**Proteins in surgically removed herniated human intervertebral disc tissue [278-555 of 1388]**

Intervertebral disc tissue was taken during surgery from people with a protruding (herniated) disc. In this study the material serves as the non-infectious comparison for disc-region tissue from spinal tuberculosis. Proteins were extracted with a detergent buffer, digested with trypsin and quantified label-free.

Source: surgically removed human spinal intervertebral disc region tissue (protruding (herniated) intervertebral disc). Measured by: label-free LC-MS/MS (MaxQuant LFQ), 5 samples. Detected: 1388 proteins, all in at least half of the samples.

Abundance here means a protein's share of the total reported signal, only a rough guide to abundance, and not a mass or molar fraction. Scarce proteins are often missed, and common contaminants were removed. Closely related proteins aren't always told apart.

278. ACTR1A  0.024%
279. XRCC6  0.023%
280. PSMF1  0.023%
281. PSMC1  0.023%
282. QSOX1  0.023%
283. PAPSS2  0.023%
284. FLOT1  0.023%
285. PSMC3  0.023%
286. RPL6  0.023%
287. DPYSL2  0.023%
288. VDAC1  0.023%
289. ASPN  0.023%
290. FN3K  0.022%
291. PDIA6  0.022%
292. PSMC6  0.022%
293. RPL11  0.022%
294. EEF2  0.022%
295. CAPN1  0.022%
296. SHMT2  0.022%
297. RPS7  0.022%
298. PRDX1  0.021%
299. ECM1  0.021%
300. PABPC1  0.021%
301. ACP1  0.021%
302. AEBP1  0.021%
303. PSMB6  0.021%
304. NPEPPS  0.021%
305. PIP4K2A  0.021%
306. CORO1C  0.021%
307. MYL6  0.021%
308. RPL32  0.021%
309. DEFA4  0.02%
310. SAA4  0.02%
311. OLA1  0.02%
312. ADD1  0.02%
313. BLVRA  0.02%
314. PPP2R1A  0.02%
315. RPL10A  0.019%
316. PRKDC  0.019%
317. CAND1  0.019%
318. TCP1  0.019%
319. HSPA5  0.019%
320. CLIC1  0.019%
321. MPP1  0.018%
322. PCMT1  0.018%
323. C1S  0.018%
324. GSTO1  0.018%
325. PSMA7  0.018%
326. SRPX2  0.018%
327. HSPB1  0.018%
328. TGFBI  0.017%
329. APOC2  0.017%
330. CRTAC1  0.017%
331. GOT2  0.017%
332. EHD1  0.017%
333. S100A6  0.016%
334. FH  0.016%
335. HK1  0.016%
336. C8A  0.016%
337. IGLV8-61  0.016%
338. HMBS  0.016%
339. RAC2/RAC1  0.016%
340. GNB2  0.016%
341. ALDH1A1  0.016%
342. MARS1  0.016%
343. CFB  0.016%
344. SERPINA6  0.016%
345. RPSA  0.016%
346. RPS25  0.016%
347. GRHPR  0.015%
348. COL6A2  0.015%
349. RARRES2  0.015%
350. SSBP1  0.015%
351. PRMT5  0.015%
352. IDH2  0.015%
353. GCLM  0.015%
354. LMNA  0.015%
355. TIMP3  0.015%
356. GSTP1  0.015%
357. TPM3  0.015%
358. TKFC  0.015%
359. FERMT3  0.014%
360. ADH1B/ADH1C/ADH1A  0.014%
361. RPS11  0.014%
362. USP5  0.014%
363. HRG  0.014%
364. RPL7A  0.014%
365. NAPA  0.014%
366. C7  0.014%
367. VDAC2  0.014%
368. PSMA2  0.014%
369. FLOT2  0.013%
370. PURA  0.013%
371. FGFBP2  0.013%
372. CA3  0.013%
373. DKFZp686K03196  0.013%
374. CFHR5  0.013%
375. DNPH1  0.013%
376. RPL18  0.013%
377. Q8TCD0 (Ig-like domain-containing protein)  0.013%
378. HSPA9  0.012%
379. GMPPA  0.012%
380. RPS16  0.012%
381. CHADL  0.012%
382. H3-7  0.012%
383. HBZ  0.012%
384. COL18A1  0.012%
385. PPIB  0.012%
386. ANXA5  0.012%
387. RPLP0/RPLP0P6  0.012%
388. GMPR  0.012%
389. DCXR  0.012%
390. PTN  0.012%
391. PFKM  0.012%
392. RPS2  0.012%
393. PFKP  0.012%
394. RPL7  0.012%
395. TNNI1  0.012%
396. PSMD5  0.012%
397. MYO1C  0.012%
398. PSMD11  0.012%
399. RPN1  0.011%
400. DHX9  0.011%
401. IGLV3-25  0.011%
402. SRI  0.011%
403. LTF  0.011%
404. PRTN3  0.011%
405. APOH  0.011%
406. ARPC2  0.011%
407. TFRC  0.011%
408. AMBP  0.011%
409. CAP1  0.011%
410. FBLN5  0.011%
411. MCCC2  0.011%
412. GDI1  0.011%
413. SERPINA10  0.011%
414. GNAI2  0.011%
415. COASY  0.01%
416. HK3  0.01%
417. RAB11B/RAB11A  0.01%
418. BANF1  0.01%
419. S100A8  0.01%
420. FBXO7  0.01%
421. CS  0.01%
422. PSMB1  0.01%
423. EFEMP1  0.01%
424. SRP68  0.01%
425. SSR4  0.01%
426. TPP1  0.0099%
427. GNB1  0.0099%
428. MASP2  0.0099%
429. ARPC1B  0.0098%
430. PSMB2  0.0097%
431. C8G  0.0097%
432. TPI1  0.0096%
433. PHGDH  0.0095%
434. SNRPD3  0.0094%
435. ANXA2  0.0094%
436. SMOC2  0.0094%
437. CYTL1  0.0091%
438. HPRT1  0.0091%
439. S100A4  0.009%
440. RPS3  0.0089%
441. RNF123  0.0089%
442. UQCRC1  0.0089%
443. SCFD1  0.0089%
444. RPL27  0.0089%
445. PLIN1  0.0088%
446. UQCRQ  0.0088%
447. RPL35  0.0088%
448. IDH1  0.0088%
449. RPE  0.0088%
450. RPL12  0.0087%
451. RUVBL2  0.0087%
452. PFAS  0.0086%
453. LPA  0.0086%
454. HSPA4  0.0086%
455. DDI2  0.0085%
456. DERA  0.0085%
457. TUBA4A  0.0083%
458. S100A9  0.0083%
459. XPO1  0.0082%
460. RPL37A  0.0082%
461. DARS1  0.0081%
462. PGLYRP2  0.0081%
463. EEF1G  0.0079%
464. ATP6V1B2  0.0079%
465. RPS27A  0.0079%
466. PSMB4  0.0079%
467. PXDN  0.0078%
468. FCN1  0.0077%
469. PREP  0.0077%
470. PCK2  0.0077%
471. DKK1  0.0076%
472. PLOD1  0.0074%
473. AP2A1  0.0073%
474. TTLL12  0.0073%
475. CAPNS1  0.0073%
476. PPP2CB  0.0072%
477. DMTN  0.0072%
478. MSN  0.0072%
479. EIF2S1  0.007%
480. NANS  0.007%
481. RPL4  0.007%
482. ACAT2  0.007%
483. HNRNPK  0.007%
484. MRI1  0.007%
485. PFN1  0.0069%
486. RAB1B/RAB1C  0.0069%
487. VCL  0.0069%
488. TNFAIP6  0.0069%
489. MAT2B  0.0068%
490. PYGB  0.0068%
491. H2AC6/H2AC25/H2AC4/…  0.0068%
492. APOL1  0.0067%
493. PCBP1  0.0067%
494. RPL35A  0.0067%
495. PGAM1/PGAM2/PGAM4  0.0067%
496. AGO2  0.0066%
497. PSMD14  0.0066%
498. RPS5  0.0066%
499. YWHAZ  0.0066%
500. ANXA1  0.0065%
501. HBQ1  0.0065%
502. GAPVD1  0.0065%
503. DLD  0.0065%
504. UBE2M  0.0065%
505. CDC42  0.0065%
506. PRPSAP2  0.0064%
507. PAFAH1B1  0.0064%
508. ACADVL  0.0064%
509. EHD2  0.0064%
510. SYNE2  0.0062%
511. LBP  0.0062%
512. LYPLA1  0.0061%
513. ACAT1  0.0061%
514. ALDH6A1  0.0061%
515. ADSS1  0.0061%
516. LXN  0.006%
517. OTUB1  0.006%
518. PPME1  0.006%
519. SUCLG1  0.006%
520. ALDH9A1  0.006%
521. PGP  0.0059%
522. CCL18  0.0059%
523. PTPN6  0.0059%
524. SNCA  0.0059%
525. CORO7  0.0059%
526. SEPTIN7  0.0059%
527. C4BPB  0.0058%
528. PLAA  0.0058%
529. OGDH  0.0057%
530. GALK1  0.0056%
531. ANXA11  0.0056%
532. IL4I1  0.0056%
533. CNDP2  0.0055%
534. PRKACA/PRKACB  0.0055%
535. ALDH2  0.0055%
536. RUVBL1  0.0055%
537. RPS3A  0.0054%
538. PSMB7  0.0054%
539. ATG7  0.0054%
540. U77  0.0054%
541. RAB10  0.0054%
542. KRAS  0.0053%
543. RPL22  0.0053%
544. P0DOX2 (Immunoglobulin alpha-2 heavy chain)  0.0052%
545. MYH7  0.0052%
546. ITLN1/ITLN2  0.0052%
547. HECTD3  0.0052%
548. TUFM  0.0051%
549. PTPA  0.0051%
550. RPL21  0.0051%
551. RNASE3  0.005%
552. ACTN4  0.005%
553. AHSG  0.005%
554. ATP2A2  0.005%
555. VAC14  0.0049%